## EDD domain protein, DegV family (ROSINTL182_06269) in Roseburia intestinalis

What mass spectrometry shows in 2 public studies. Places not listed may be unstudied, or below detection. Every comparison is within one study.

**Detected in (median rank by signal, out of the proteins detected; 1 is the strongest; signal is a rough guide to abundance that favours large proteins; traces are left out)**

cultured cells | #530 of 1600 (2 studies, 500 to 560)

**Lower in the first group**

duloxetine vs DMSO control — Roseburia intestinalis cultures grown anaerobically in mGAM medium — 1.5x (n=3)
duloxetine plus isosteviol vs DMSO control — Roseburia intestinalis cultures grown anaerobically in mGAM medium — 2.1x (n=3)